## Transmembrane protein 87B (TMEM87B) in Sus scrofa

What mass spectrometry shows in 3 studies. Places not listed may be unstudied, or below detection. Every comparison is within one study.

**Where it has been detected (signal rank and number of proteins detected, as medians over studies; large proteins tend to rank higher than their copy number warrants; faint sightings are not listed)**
anterior pituitary cells: rank 3600 of 6400 (1 study)
pancreatic ductal organoids: rank 4600 of 8300 (1 study)

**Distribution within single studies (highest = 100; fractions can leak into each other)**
proximal colon 100, distal colon 98, jejunum 45

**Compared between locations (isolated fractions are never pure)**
gastrointestinal mucus of adult pig; jejunum vs proximal colon: 2.1-fold lower (n=3)